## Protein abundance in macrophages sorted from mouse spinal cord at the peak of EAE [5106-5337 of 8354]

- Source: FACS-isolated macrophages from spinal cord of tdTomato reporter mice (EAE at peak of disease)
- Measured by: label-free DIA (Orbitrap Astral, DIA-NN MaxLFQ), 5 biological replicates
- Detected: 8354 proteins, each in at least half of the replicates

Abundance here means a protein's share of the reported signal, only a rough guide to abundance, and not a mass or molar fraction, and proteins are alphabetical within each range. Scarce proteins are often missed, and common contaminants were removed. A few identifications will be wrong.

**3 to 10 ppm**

| Gene | Description |
| --- | --- |
| Abl1 | Tyrosine-protein kinase ABL1 |
| Actr5 | Actin-related protein 5 |
| Adcy6 | Adenylate cyclase type 6 |
| Adprm | Manganese-dependent ADP-ribose/CDP-alcohol diphosphatase |
| Ahr | Aryl hydrocarbon receptor |
| Aida | Axin interactor, dorsalization-associated protein |
| Ak6 | Adenylate kinase isoenzyme 6 |
| Alkbh7 | Alpha-ketoglutarate-dependent dioxygenase alkB homolog 7, mitochondrial |
| Ankib1 | Ankyrin repeat and IBR domain-containing protein 1 |
| Ankrd52 | Serine/threonine-protein phosphatase 6 regulatory ankyrin repeat subunit C |
| Ap5b1 | AP-5 complex subunit beta-1 |
| Apba1 | Amyloid-beta A4 precursor protein-binding family A member 1 |
| Arpin | Arpin |
| Atg2a | Autophagy-related protein 2 homolog A |
| Bcl7b | B-cell CLL/lymphoma 7 protein family member B |
| Bet1l | BET1-like protein |
| Bltp2 | Bridge-like lipid transfer protein family member 2 |
| Camlg | Guided entry of tail-anchored proteins factor CAMLG |
| Ccnh | Cyclin-H |
| Cd151 | CD151 antigen |
| Cd36 | Platelet glycoprotein 4 |
| Cep152 | Centrosomal protein of 152 kDa |
| Chd5 | Chromodomain-helicase-DNA-binding protein 5 |
| Clasrp | CLK4-associating serine/arginine rich protein |
| Clcn5 | H(+)/Cl(-) exchange transporter 5 |
| Cmss1 | Protein CMSS1 |
| Cnot8 | CCR4-NOT transcription complex subunit 8 |
| Cntn1 | Contactin-1 |
| Coq8b | Atypical kinase COQ8B, mitochondrial |
| Cpped1 | Serine/threonine-protein phosphatase CPPED1 |
| Crtc3 | CREB-regulated transcription coactivator 3 |
| Ctdsp1 | Carboxy-terminal domain RNA polymerase II polypeptide A small phosphatase 1 |
| Ctnnb1 | Catenin beta-1 |
| Ctsf | Cathepsin F |
| Cyb561a3 | Lysosomal membrane ascorbate-dependent ferrireductase CYB561A3 |
| Cyld | Ubiquitin carboxyl-terminal hydrolase CYLD |
| Dcaf11 | DDB1- and CUL4-associated factor 11 |
| Ddx59 | Probable ATP-dependent RNA helicase DDX59 |
| Dgka | Diacylglycerol kinase alpha |
| Dhrs3 | Short-chain dehydrogenase/reductase 3 |
| Dhrsx | Polyprenol dehydrogenase |
| Dipk2a | Divergent protein kinase domain 2A |
| Dlg3 | Disks large homolog 3 |
| Dnase1l1 | Deoxyribonuclease-1-like 1 |
| Dxo | Decapping and exoribonuclease protein |
| Ebag9 | Receptor-binding cancer antigen expressed on SiSo cells |
| Edem2 | ER degradation-enhancing alpha-mannosidase-like protein 2 |
| Eef1akmt2 | EEF1A lysine methyltransferase 2 |
| Ell | RNA polymerase II elongation factor ELL |
| Emsy | BRCA2-interacting transcriptional repressor EMSY |
| Eri1 | 3'-5' exoribonuclease 1 |
| Fads1 | Acyl-CoA (8-3)-desaturase |
| Fahd2a | Oxaloacetate tautomerase Fahd2a, mitochondrial |
| Fam151b | Protein FAM151B |
| Fastkd2 | FAST kinase domain-containing protein 2, mitochondrial |
| Fbh1 | F-box DNA helicase 1 |
| Fbxo11 | F-box only protein 11 |
| Fbxo4 | F-box only protein 4 |
| Fchsd2 | F-BAR and double SH3 domains protein 2 |
| Fem1c | Protein fem-1 homolog C |
| Fhl3 | Four and a half LIM domains protein 3 |
| Fli1 | Friend leukemia integration 1 transcription factor |
| Fra10ac1 | Protein FRA10AC1 homolog |
| Fut8 | Alpha-(1,6)-fucosyltransferase |
| Galt | Galactose-1-phosphate uridylyltransferase |
| Gas7 | Growth arrest-specific protein 7 |
| Gba2 | Non-lysosomal glucosylceramidase |
| Gigyf2 | GRB10-interacting GYF protein 2 |
| Gimap4 | GTPase IMAP family member 4 |
| Gins3 | DNA replication complex GINS protein PSF3 |
| Gna11 | Guanine nucleotide-binding protein subunit alpha-11 |
| Gnptg | N-acetylglucosamine-1-phosphotransferase subunit gamma |
| Gpm6b | Neuronal membrane glycoprotein M6-b |
| Gstt1 | Glutathione S-transferase theta-1 |
| Gtpbp2 | GTP-binding protein 2 |
| Gxylt1 | Glucoside xylosyltransferase 1 |
| Hacd4 | Very-long-chain (3R)-3-hydroxyacyl-CoA dehydratase 4 |
| Hide1 | Protein HIDE1 |
| Hikeshi | Protein Hikeshi |
| Hint2 | Adenosine 5'-monophosphoramidase HINT2 |
| Hip1r | Huntingtin-interacting protein 1-related protein |
| Iap | IgE-binding protein |
| Ifnar2 | Interferon alpha/beta receptor 2 |
| Ifngr1 | Interferon gamma receptor 1 |
| Imp4 | U3 small nucleolar ribonucleoprotein protein IMP4 |
| Ina | Alpha-internexin |
| Ints15 | Integrator complex subunit 15 |
| Irs2 | Insulin receptor substrate 2 |
| Itm2c | Integral membrane protein 2C |
| Itsn1 | Intersectin-1 |
| Kank3 | KN motif and ankyrin repeat domain-containing protein 3 |
| Kdm6a | Lysine-specific demethylase 6A |
| Kif16b | Kinesin-like protein KIF16B |
| Kif4 | Chromosome-associated kinesin KIF4 |
| Klf13 | Krueppel-like factor 13 |
| Leprot | Leptin receptor gene-related protein |
| Lhpp | Phospholysine phosphohistidine inorganic pyrophosphate phosphatase |
| Limd1 | LIM domain-containing protein 1 |
| Lrrc58 | Leucine-rich repeat-containing protein 58 |
| Lrrk2 | Leucine-rich repeat serine/threonine-protein kinase 2 |
| Lrsam1 | E3 ubiquitin-protein ligase LRSAM1 |
| Lsr | Lipolysis-stimulated lipoprotein receptor |
| Luzp1 | Leucine zipper protein 1 |
| Lyz1 | Lysozyme C-1 |
| Med4 | Mediator of RNA polymerase II transcription subunit 4 |
| Mertk | Tyrosine-protein kinase Mer |
| Mettl21A | Protein N-lysine methyltransferase METTL21A |
| Mettl26 | Methyltransferase-like 26 |
| Mfsd1 | Lysosomal dipeptide transporter MFSD1 |
| Micu1 | Calcium uptake protein 1, mitochondrial |
| Micu2 | Calcium uptake protein 2, mitochondrial |
| Mlx | Max-like protein X |
| Mog | Myelin-oligodendrocyte glycoprotein |
| Morc2a | ATPase MORC2A |
| Mrpl11 | Large ribosomal subunit protein uL11m |
| Mrpl14 | Large ribosomal subunit protein uL14m |
| Mrpl47 | Large ribosomal subunit protein uL29m |
| Mrps11 | Small ribosomal subunit protein uS11m |
| Mrps12 | Small ribosomal subunit protein uS12m |
| Mrrf | Ribosome-recycling factor, mitochondrial |
| Mtcl2 | Microtubule cross-linking factor 2 |
| Mtmr2 | Phosphatidylinositol-3,5-bisphosphate 3-phosphatase MTMR2 |
| Naa16 | N-alpha-acetyltransferase 16, NatA auxiliary subunit |
| Nabp2 | SOSS complex subunit B1 |
| Nanp | N-acylneuraminate-9-phosphatase |
| Ndst1 | Bifunctional heparan sulfate N-deacetylase/N-sulfotransferase 1 |
| Ndufaf1 | Complex I intermediate-associated protein 30, mitochondrial |
| Ndufaf7 | Protein arginine methyltransferase NDUFAF7, mitochondrial |
| Nelfe | Negative elongation factor E |
| Nfic | Nuclear factor 1 C-type |
| Nfkbib | NF-kappa-B inhibitor beta |
| Nfkbie | NF-kappa-B inhibitor epsilon |
| Nkrf | NF-kappa-B-repressing factor |
| Nlrp1a | NACHT, LRR and PYD domains-containing protein 1a |
| Nme4 | Nucleoside diphosphate kinase, mitochondrial |
| Noc3l | Nucleolar complex protein 3 homolog |
| Noc4l | Nucleolar complex protein 4 homolog |
| Nol12 | Nucleolar protein 12 |
| Nostrin | Nostrin |
| Nr2c2 | Nuclear receptor subfamily 2 group C member 2 |
| Nsd2 | Histone-lysine N-methyltransferase NSD2 |
| Nsd3 | Histone-lysine N-methyltransferase NSD3 |
| Nsun5 | 28S rRNA (cytosine-C(5))-methyltransferase |
| Nubp1 | Cytosolic Fe-S cluster assembly factor NUBP1 |
| Orc5 | Origin recognition complex subunit 5 |
| Otud6b | Deubiquitinase OTUD6B |
| P06330 | Ig heavy chain V region AC38 205.12 |
| Pam16 | Mitochondrial import inner membrane translocase subunit TIM16 |
| Paxip1 | PAX-interacting protein 1 |
| Pdcd2l | Programmed cell death protein 2-like |
| Pdp2 | [Pyruvate dehydrogenase [acetyl-transferring]]-phosphatase 2, mitochondrial |
| Pex10 | Peroxisome biogenesis factor 10 |
| Phf10 | PHD finger protein 10 |
| Phf20l1 | PHD finger protein 20-like protein 1 |
| Phlpp1 | PH domain leucine-rich repeat-containing protein phosphatase 1 |
| Phyhd1 | Phytanoyl-CoA dioxygenase domain-containing protein 1 |
| Pmm1 | Phosphomannomutase 1 |
| Pnpo | Pyridoxine-5'-phosphate oxidase |
| Poglut3 | Protein O-glucosyltransferase 3 |
| Polr2l | DNA-directed RNA polymerases I, II, and III subunit RPABC5 |
| Polr3c | DNA-directed RNA polymerase III subunit RPC3 |
| Pop4 | Ribonuclease P protein subunit p29 |
| Ppfibp2 | Liprin-beta-2 |
| Ppp4r3b | Serine/threonine-protein phosphatase 4 regulatory subunit 3B |
| Prorsd1 | Prolyl-tRNA synthetase associated domain-containing protein 1 |
| Prpf40b | Pre-mRNA-processing factor 40 homolog B |
| Prune2 | Protein prune homolog 2 |
| Psmb5 | Proteasome subunit beta type-5 |
| Psme3ip1 | PSME3-interacting protein |
| Ptafr | Platelet-activating factor receptor |
| Pygm | Glycogen phosphorylase, muscle form |
| Q8K039 | Uncharacterized protein KIAA1143 homolog |
| Rab3a | Ras-related protein Rab-3A |
| Rabl3 | Rab-like protein 3 |
| Rad9a | Cell cycle checkpoint control protein RAD9A |
| Rbm19 | Probable RNA-binding protein 19 |
| Rdh13 | Retinol dehydrogenase 13 |
| Rimoc1 | RAB7A-interacting MON1-CCZ1 complex subunit 1 |
| Rpia | Ribose-5-phosphate isomerase |
| Rrp15 | RRP15-like protein |
| Scd2 | Stearoyl-CoA desaturase 2 |
| Scyl3 | Protein-associating with the carboxyl-terminal domain of ezrin |
| Sec22a | Vesicle-trafficking protein SEC22a |
| Slc11a1 | Natural resistance-associated macrophage protein 1 |
| Slc25a19 | Mitochondrial thiamine pyrophosphate carrier |
| Slc30a6 | Zinc transporter 6 |
| Slc35a1 | CMP-sialic acid transporter |
| Slc4a7 | Sodium bicarbonate cotransporter 3 |
| Slc7a6os | Probable RNA polymerase II nuclear localization protein SLC7A6OS |
| Slc9a6 | Sodium/hydrogen exchanger 6 |
| Slco2b1 | Solute carrier organic anion transporter family member 2B1 |
| Slu7 | Pre-mRNA-splicing factor SLU7 |
| Smurf2 | E3 ubiquitin-protein ligase SMURF2 |
| Snap25 | Synaptosomal-associated protein 25 |
| Srp19 | Signal recognition particle 19 kDa protein |
| Stard5 | StAR-related lipid transfer protein 5 |
| Stim2 | Stromal interaction molecule 2 |
| Stk38l | Serine/threonine-protein kinase 38-like |
| Synrg | Synergin gamma |
| Szrd1 | SUZ RNA-binding domain-containing |
| Tab2 | TGF-beta-activated kinase 1 and MAP3K7-binding protein 2 |
| Taf6l | TAF6-like RNA polymerase II p300/CBP-associated factor-associated factor 65 kDa subunit 6L |
| Tagln3 | Transgelin-3 |
| Tapt1 | Transmembrane anterior posterior transformation protein 1 |
| Timmdc1 | Complex I assembly factor TIMMDC1, mitochondrial |
| Tle5 | TLE family member 5 |
| Tm6sf1 | Transmembrane 6 superfamily member 1 |
| Tma16 | Translation machinery-associated protein 16 |
| Tmed8 | Protein TMED8 |
| Tmem131 | Transmembrane protein 131 |
| Tmem70 | Transmembrane protein 70, mitochondrial |
| Tmtc3 | Protein O-mannosyl-transferase TMTC3 |
| Tnfaip8l3 | Tumor necrosis factor alpha-induced protein 8-like protein 3 |
| Tnik | Traf2 and NCK-interacting protein kinase |
| Tsc1 | Hamartin |
| Ttc28 | Tetratricopeptide repeat protein 28 |
| Tyms | Thymidylate synthase |
| Ube2f | NEDD8-conjugating enzyme UBE2F |
| Uqcc1 | Ubiquinol-cytochrome c reductase complex assembly factor 1 |
| Urb1 | Nucleolar pre-ribosomal-associated protein 1 |
| Vnn1 | Pantetheinase |
| Vti1a | Vesicle transport through interaction with t-SNAREs homolog 1A |
| Wdr45 | WD repeat domain phosphoinositide-interacting protein 4 |
| Ybx3 | Y-box-binding protein 3 |
| Zcchc10 | Zinc finger CCHC domain-containing protein 10 |
| Zmym4 | Zinc finger MYM-type protein 4 |
| Znf131 | Zinc finger protein 131 |
| Znf451 | E3 SUMO-protein ligase ZNF451 |
| Znf655 | Zinc finger protein 655 |
| Znf771 | Zinc finger protein 771 |
| Znf865 | Zinc finger protein 865 |
| Zscan26 | Zinc finger and SCAN domain-containing protein 26 |